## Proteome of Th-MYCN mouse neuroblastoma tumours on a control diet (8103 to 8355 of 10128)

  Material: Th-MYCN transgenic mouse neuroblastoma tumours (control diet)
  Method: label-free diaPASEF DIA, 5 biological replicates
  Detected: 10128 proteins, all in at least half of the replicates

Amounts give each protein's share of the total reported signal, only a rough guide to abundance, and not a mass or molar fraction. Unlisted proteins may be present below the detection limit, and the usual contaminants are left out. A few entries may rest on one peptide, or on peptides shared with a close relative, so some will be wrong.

8103. Arhgef25 Rho guanine nucleotide exchange factor 25: 3.1 ppm
8104. Rfxap Regulatory factor X-associated protein: 3.1 ppm
8105. Samd9l Sterile alpha motif domain-containing protein 9-like: 3.1 ppm
8106. Ifi203 Interferon-activable protein 203: 3.1 ppm
8107. Zbtb41 Zinc finger and BTB domain-containing protein 41: 3.1 ppm
8108. Trpt1 tRNA 2'-phosphotransferase 1: 3.1 ppm
8109. Spg11 Spatacsin: 3.1 ppm
8110. Znf346 Zinc finger protein 346: 3.1 ppm
8111. Tlcd1 TLC domain-containing protein 1: 3.1 ppm
8112. Mcee Methylmalonyl-CoA epimerase, mitochondrial: 3.1 ppm
8113. Als2 Alsin: 3.1 ppm
8114. Trim9 E3 ubiquitin-protein ligase TRIM9: 3.1 ppm
8115. Fez2 Fasciculation and elongation protein zeta-2: 3.1 ppm
8116. Ntaq1 Protein N-terminal glutamine amidohydrolase: 3.1 ppm
8117. Tmt1b Thiol S-methyltransferase TMT1B: 3.1 ppm
8118. Vcan Versican core protein: 3.1 ppm
8119. Dmwd Dystrophia myotonica WD repeat-containing protein: 3.1 ppm
8120. Pwwp3b PWWP domain-containing DNA repair factor 3B: 3.1 ppm
8121. Mgat4b Alpha-1,3-mannosyl-glycoprotein 4-beta-N-acetylglucosaminyltransferase B: 3.1 ppm
8122. Kat6a Histone acetyltransferase KAT6A: 3.1 ppm
8123. Mettl15 12S rRNA N(4)-cytidine methyltransferase METTL15: 3.1 ppm
8124. Tfe3 Transcription factor E3: 3.1 ppm
8125. Dok1 Docking protein 1: 3.1 ppm
8126. Bbs9 Protein PTHB1: 3 ppm
8127. Raver2 Ribonucleoprotein PTB-binding 2: 3 ppm
8128. Nfatc3 Nuclear factor of activated T-cells c3 isoform IB-deltaXa: 3 ppm
8129. Micall1 MICAL-like protein 1: 3 ppm
8130. Znf280d Zinc finger protein 280D: 3 ppm
8131. Smc1b Structural maintenance of chromosomes protein 1B: 3 ppm
8132. Prtn3 Myeloblastin: 3 ppm
8133. Gas8 Dynein regulatory complex subunit 4: 3 ppm
8134. Efna5 Ephrin-A5: 3 ppm
8135. Rtn4rl1 Reticulon-4 receptor-like 1: 3 ppm
8136. Cep170b Centrosomal protein of 170 kDa protein B: 3 ppm
8137. Ccsap Centriole, cilia and spindle-associated protein: 3 ppm
8138. Idnk Probable gluconokinase: 3 ppm
8139. Bst1 ADP-ribosyl cyclase/cyclic ADP-ribose hydrolase: 3 ppm
8140. Tmem179b Transmembrane protein 179B: 3 ppm
8141. Arhgap18 Rho GTPase-activating protein 18: 3 ppm
8142. Card9 Caspase recruitment domain-containing protein 9: 3 ppm
8143. Abcc5 ATP-binding cassette sub-family C member 5: 3 ppm
8144. Epc1 Enhancer of polycomb homolog 1: 3 ppm
8145. Usp20 Ubiquitin carboxyl-terminal hydrolase 20: 3 ppm
8146. Kcne5 Potassium voltage-gated channel subfamily E regulatory beta subunit 5: 3 ppm
8147. Rgs19 Regulator of G-protein signaling 19: 3 ppm
8148. Rasgrp2 RAS guanyl-releasing protein 2: 3 ppm
8149. Prkd2 Serine/threonine-protein kinase D2: 3 ppm
8150. Cdk16 Cyclin-dependent kinase 16: 3 ppm
8151. Procr Endothelial protein C receptor: 3 ppm
8152. Galnt9 Polypeptide N-acetylgalactosaminyltransferase: 3 ppm
8153. Tpgs1 Tubulin polyglutamylase complex subunit 1: 3 ppm
8154. Sigmar1 Sigma non-opioid intracellular receptor 1: 3 ppm
8155. Abcc10 ATP-binding cassette sub-family C member 10: 3 ppm
8156. Lrig2 Leucine-rich repeats and immunoglobulin-like domains protein 2: 3 ppm
8157. Alms1 Centrosome-associated protein ALMS1: 3 ppm
8158. Asnsd1 Asparagine synthetase domain-containing protein 1: 3 ppm
8159. Hdac8 Histone deacetylase 8: 3 ppm
8160. Helq Helicase POLQ-like: 3 ppm
8161. Fbxo31 F-box only protein 31: 3 ppm
8162. 2900026A02Rik RIKEN cDNA 2900026A02 gene: 3 ppm
8163. Arhgap26 Rho GTPase-activating protein 26: 3 ppm
8164. Plppr3 Phospholipid phosphatase-related protein type 3: 3 ppm
8165. Cxcr4 C-X-C chemokine receptor type 4: 3 ppm
8166. Armcx1 Armadillo repeat-containing X-linked protein 1: 3 ppm
8167. Fbxw5 F-box/WD repeat-containing protein 5: 3 ppm
8168. Coprs Coordinator of PRMT5 and differentiation stimulator: 3 ppm
8169. Arhgap11a Rho GTPase-activating protein 11A: 3 ppm
8170. Lrrc58 Leucine-rich repeat-containing protein 58: 3 ppm
8171. Lsm11 U7 snRNA-associated Sm-like protein LSm11: 3 ppm
8172. Ttf1 Transcription termination factor 1: 3 ppm
8173. Nudt1 Oxidized purine nucleoside triphosphate hydrolase: 3 ppm
8174. Chfr E3 ubiquitin-protein ligase CHFR: 3 ppm
8175. Pask PAS domain-containing serine/threonine-protein kinase: 3 ppm
8176. Ephb4 Ephrin type-B receptor 4: 3 ppm
8177. Znf746 Zinc finger protein 746: 3 ppm
8178. Cep63 Centrosomal protein of 63 kDa: 3 ppm
8179. Phyhd1 Phytanoyl-CoA dioxygenase domain-containing protein 1: 3 ppm
8180. Fam124a Family with sequence similarity 124, member A: 3 ppm
8181. Abhd1 Protein ABHD1: 3 ppm
8182. Ubn1 Ubinuclein-1: 3 ppm
8183. Shank1 SH3 and multiple ankyrin repeat domains protein 1: 3 ppm
8184. Klhl26 Kelch-like protein 26: 3 ppm
8185. Cyp2a12 Cytochrome P450 2A12: 3 ppm
8186. Odc1 Ornithine decarboxylase: 3 ppm
8187. Dennd4a DENN domain containing 4A: 3 ppm
8188. Hunk Hormonally up-regulated neu tumor-associated kinase: 3 ppm
8189. Sema3a Semaphorin-3A: 3 ppm
8190. Clcn7 H(+)/Cl(-) exchange transporter 7: 3 ppm
8191. Stambpl1 AMSH-like protease: 3 ppm
8192. Tm4sf1 Transmembrane 4 L6 family member 1: 3 ppm
8193. Tex2 Testis-expressed protein 2: 3 ppm
8194. Slc17a5 Sialin: 3 ppm
8195. Dhx34 Probable ATP-dependent RNA helicase DHX34: 3 ppm
8196. Gria1 Glutamate receptor 1: 3 ppm
8197. Selenoi Ethanolaminephosphotransferase 1: 3 ppm
8198. Tmem115 Transmembrane protein 115: 3 ppm
8199. Pptc7 Protein phosphatase PTC7 homolog: 3 ppm
8200. Zfp799 Zinc finger protein 799: 3 ppm
8201. Arhgef9 Rho guanine nucleotide exchange factor 9: 2.9 ppm
8202. Oxr1 Oxidation resistance protein 1: 2.9 ppm
8203. Rab11fip2 Rab11 family-interacting protein 2: 2.9 ppm
8204. Abca9 ATP-binding cassette sub-family A member 9: 2.9 ppm
8205. Rnf115 E3 ubiquitin-protein ligase RNF115: 2.9 ppm
8206. Mplkip M-phase-specific PLK1-interacting protein: 2.9 ppm
8207. Rnf11 RING finger protein 11: 2.9 ppm
8208. Enpp2 Autotaxin: 2.9 ppm
8209. Rbis Ribosomal biogenesis factor: 2.9 ppm
8210. Med26 Mediator of RNA polymerase II transcription subunit 26: 2.9 ppm
8211. Cep44 Centrosomal protein of 44 kDa: 2.9 ppm
8212. Cdc5lrt1 Cell division cycle 5-like protein: 2.9 ppm
8213. Heatr5a HEAT repeat-containing protein 5A: 2.9 ppm
8214. Aplp1 Amyloid beta precursor like protein 1: 2.9 ppm
8215. Or6c74 Olfactory receptor: 2.9 ppm
8216. Dcc Netrin receptor DCC: 2.9 ppm
8217. Tmem50b Transmembrane protein 50B: 2.9 ppm
8218. Kctd18 Potassium channel tetramerisation domain containing 18: 2.9 ppm
8219. Acsm1 Acyl-coenzyme A synthetase ACSM1, mitochondrial: 2.9 ppm
8220. Dennd4b DENN domain-containing protein 4B: 2.9 ppm
8221. Borcs8 BLOC-1-related complex subunit 8: 2.9 ppm
8222. Lmbrd2 G-protein coupled receptor-associated protein LMBRD2: 2.9 ppm
8223. Ube2e1 Ubiquitin-conjugating enzyme E2 E1: 2.9 ppm
8224. P18528 Ig heavy chain V region 6.96: 2.9 ppm
8225. Gabpb2 GA-binding protein subunit beta-2: 2.9 ppm
8226. Tnip1 TNFAIP3-interacting protein 1: 2.9 ppm
8227. Reg1 Lithostathine-1: 2.9 ppm
8228. Rnf10 E3 ubiquitin-protein ligase RNF10: 2.9 ppm
8229. Phospho2 Pyridoxal phosphate phosphatase PHOSPHO2: 2.9 ppm
8230. Cyp2c54 Cytochrome P450 2C54: 2.9 ppm
8231. Rbm38 RNA-binding protein 38: 2.9 ppm
8232. Dipk1b Divergent protein kinase domain 1B: 2.9 ppm
8233. Zfp62 Zinc finger protein 62: 2.9 ppm
8234. Pafah2 Platelet-activating factor acetylhydrolase 2, cytoplasmic: 2.9 ppm
8235. Phc3 Polyhomeotic-like protein 3: 2.9 ppm
8236. Wdr24 GATOR2 complex protein WDR24: 2.9 ppm
8237. Sgpp1 Sphingosine-1-phosphate phosphatase 1: 2.9 ppm
8238. Ros1 Proto-oncogene tyrosine-protein kinase ROS: 2.9 ppm
8239. Pctp Phosphatidylcholine transfer protein: 2.9 ppm
8240. Arhgap39 Rho GTPase-activating protein 39: 2.9 ppm
8241. Serpinb8 Serpin B8: 2.9 ppm
8242. Pcmtd1 Protein-L-isoaspartate O-methyltransferase domain-containing protein 1: 2.9 ppm
8243. Elf2 ETS-related transcription factor Elf-2: 2.9 ppm
8244. Kctd3 BTB/POZ domain-containing protein KCTD3: 2.9 ppm
8245. Sp2 Transcription factor Sp2: 2.9 ppm
8246. Zfp536 Zinc finger protein 536: 2.9 ppm
8247. Zfta Zinc finger translocation-associated protein: 2.9 ppm
8248. Hcn4 Potassium/sodium hyperpolarization-activated cyclic nucleotide-gated channel 4: 2.9 ppm
8249. Parp4 Protein mono-ADP-ribosyltransferase PARP4: 2.9 ppm
8250. Tex16 Testis expressed gene 16: 2.9 ppm
8251. Prodh Proline dehydrogenase 1, mitochondrial: 2.9 ppm
8252. Klhdc3 Kelch domain-containing protein 3: 2.9 ppm
8253. Tulp3 Tubby-related protein 3: 2.9 ppm
8254. Ucp3 Putative mitochondrial transporter UCP3: 2.9 ppm
8255. Igkv9-124 Immunoglobulin kappa chain variable 9-124: 2.9 ppm
8256. Znf524 Zinc finger protein 524: 2.9 ppm
8257. Capn3 Calpain-3: 2.9 ppm
8258. Oas1a 2'-5'-oligoadenylate synthase 1A: 2.9 ppm
8259. Mpg DNA-3-methyladenine glycosylase: 2.9 ppm
8260. Pls1 Plastin-1: 2.9 ppm
8261. Smim1 Small integral membrane protein 1: 2.9 ppm
8262. Plekhm1 Pleckstrin homology domain-containing family M member 1: 2.8 ppm
8263. Ugt2b34 UDP-glucuronosyltransferase: 2.8 ppm
8264. Tet2 Methylcytosine dioxygenase TET2: 2.8 ppm
8265. Zcchc3 Zinc finger CCHC domain-containing protein 3: 2.8 ppm
8266. Tmem68 DGAT1/2-independent enzyme synthesizing storage lipids: 2.8 ppm
8267. Cacna1d Voltage-dependent L-type calcium channel subunit alpha-1D: 2.8 ppm
8268. Pnliprp1 Inactive pancreatic lipase-related protein 1: 2.8 ppm
8269. Faap100 Fanconi anemia core complex-associated protein 100: 2.8 ppm
8270. Pak6 Serine/threonine-protein kinase PAK 6: 2.8 ppm
8271. Igkv5-39 Immunoglobulin kappa variable 5-39: 2.8 ppm
8272. Sirt7 NAD-dependent protein deacetylase sirtuin-7: 2.8 ppm
8273. Lix1l LIX1-like protein: 2.8 ppm
8274. Dynlt2b Dynein light chain Tctex-type protein 2B: 2.8 ppm
8275. Atg13 Autophagy-related protein 13: 2.8 ppm
8276. Chd1l Chromodomain-helicase-DNA-binding protein 1-like: 2.8 ppm
8277. Itprip Inositol 1,4,5-trisphosphate receptor-interacting protein: 2.8 ppm
8278. Jag1 Protein jagged-1: 2.8 ppm
8279. Taf1c TATA box-binding protein-associated factor RNA polymerase I subunit C: 2.8 ppm
8280. Ptrh1 Probable peptidyl-tRNA hydrolase: 2.8 ppm
8281. Slc12a4 Solute carrier family 12 member 4: 2.8 ppm
8282. Ifi202 Interferon-activable protein 202: 2.8 ppm
8283. Senp6 Sentrin-specific protease 6: 2.8 ppm
8284. Erf ETS domain-containing transcription factor ERF: 2.8 ppm
8285. Dipk2a Divergent protein kinase domain 2A: 2.8 ppm
8286. Zfp955b Zinc finger protein 955B: 2.8 ppm
8287. Fmn1 Formin-1: 2.8 ppm
8288. Atp6v1g2 V-type proton ATPase subunit G 2: 2.8 ppm
8289. Heca Hdc homolog, cell cycle regulator: 2.8 ppm
8290. Brwd3 Bromodomain and WD repeat-containing protein 3: 2.8 ppm
8291. Myo9a Unconventional myosin-IXa: 2.8 ppm
8292. Scap Sterol regulatory element-binding protein cleavage-activating protein: 2.8 ppm
8293. Scarb1 Scavenger receptor class B member 1: 2.8 ppm
8294. Golm1 Golgi membrane protein 1: 2.8 ppm
8295. Galnt11 Polypeptide N-acetylgalactosaminyltransferase 11: 2.8 ppm
8296. Slc35a2 UDP-galactose translocator: 2.8 ppm
8297. Khnyn Protein KHNYN: 2.8 ppm
8298. Enpp3 Ectonucleotide pyrophosphatase/phosphodiesterase family member 3: 2.8 ppm
8299. Fmo5 Flavin-containing monooxygenase 5: 2.8 ppm
8300. Twnk Twinkle mtDNA helicase: 2.8 ppm
8301. Tti2 TELO2-interacting protein 2: 2.8 ppm
8302. Phf12 PHD finger protein 12: 2.8 ppm
8303. Epha5 Ephrin type-A receptor 5: 2.8 ppm
8304. Uqcc4 Ubiquinol-cytochrome c reductase complex assembly factor 4: 2.8 ppm
8305. Tpp1 Tripeptidyl-peptidase 1: 2.8 ppm
8306. Ly9 T-lymphocyte surface antigen Ly-9: 2.8 ppm
8307. Wdr53 WD repeat-containing protein 53: 2.8 ppm
8308. Tapbpl Tapasin-related protein: 2.8 ppm
8309. Grap2 GRB2-related adaptor protein 2: 2.8 ppm
8310. Rnaseh1 Ribonuclease H1: 2.8 ppm
8311. Net1 Neuroepithelial cell-transforming gene 1 protein: 2.8 ppm
8312. Peak1 Inactive tyrosine-protein kinase PEAK1: 2.8 ppm
8313. Rimkla N-acetylaspartylglutamate synthase A: 2.8 ppm
8314. Tada2a Transcriptional adapter 2-alpha: 2.8 ppm
8315. Sphk1 Sphingosine kinase 1: 2.8 ppm
8316. Enpp1 Ectonucleotide pyrophosphatase/phosphodiesterase family member 1: 2.8 ppm
8317. Pacs2 Phosphofurin acidic cluster sorting protein 2: 2.8 ppm
8318. Dnajc14 DnaJ homolog subfamily C member 14: 2.8 ppm
8319. Ppm1e Protein phosphatase 1E: 2.8 ppm
8320. Zscan18 Zinc finger and SCAN domain containing 18: 2.8 ppm
8321. Pla2g4a Cytosolic phospholipase A2: 2.8 ppm
8322. Kiaa0513 Uncharacterized protein KIAA0513: 2.8 ppm
8323. Sos2 Son of sevenless homolog 2: 2.8 ppm
8324. Endov Endonuclease V: 2.8 ppm
8325. Zfp37 Zinc finger protein 37: 2.8 ppm
8326. Dennd2b DENN domain-containing protein 2B: 2.8 ppm
8327. Rgs7 Regulator of G-protein signaling 7: 2.8 ppm
8328. Atg14 Beclin 1-associated autophagy-related key regulator: 2.8 ppm
8329. Ddx19b RNA helicase: 2.8 ppm
8330. Tnfaip8 Tumor necrosis factor alpha-induced protein 8: 2.8 ppm
8331. R3hcc1l Coiled-coil domain-containing protein R3HCC1L: 2.8 ppm
8332. Cyp1a2 Cytochrome P450 1A2: 2.7 ppm
8333. Amd2/Amd1 S-adenosylmethionine decarboxylase proenzyme 2: 2.7 ppm
8334. Slc10a1 Hepatic sodium/bile acid cotransporter: 2.7 ppm
8335. Phyhip Phytanoyl-CoA hydroxylase-interacting protein: 2.7 ppm
8336. Chpt1 Cholinephosphotransferase 1: 2.7 ppm
8337. Prdm10 PR domain zinc finger protein 10: 2.7 ppm
8338. Gfap Glial fibrillary acidic protein: 2.7 ppm
8339. Abcd2 ATP-binding cassette sub-family D member 2: 2.7 ppm
8340. Igkv2-137 Immunoglobulin kappa chain variable 2-137: 2.7 ppm
8341. Tet3 Methylcytosine dioxygenase TET3: 2.7 ppm
8342. Znf800 Zinc finger protein 800: 2.7 ppm
8343. Snx22 Sorting nexin 22: 2.7 ppm
8344. Ift80 Intraflagellar transport protein 80 homolog: 2.7 ppm
8345. Klhl15 Kelch-like protein 15: 2.7 ppm
8346. Cyld Ubiquitin carboxyl-terminal hydrolase CYLD: 2.7 ppm
8347. Fam111a Serine protease FAM111A: 2.7 ppm
8348. Phlpp2 PH domain leucine-rich repeat-containing protein phosphatase 2: 2.7 ppm
8349. Ankrd2 Ankyrin repeat domain-containing protein 2: 2.7 ppm
8350. Slc6a15 Sodium-dependent neutral amino acid transporter B(0)AT2: 2.7 ppm
8351. Qpct Glutaminyl-peptide cyclotransferase: 2.7 ppm
8352. Ttc13 Tetratricopeptide repeat domain 13: 2.7 ppm
8353. Fastk Fas-activated serine/threonine kinase: 2.7 ppm
8354. Rad51c DNA repair protein RAD51 homolog 3: 2.7 ppm
8355. Lrrc1 Leucine-rich repeat-containing protein 1: 2.7 ppm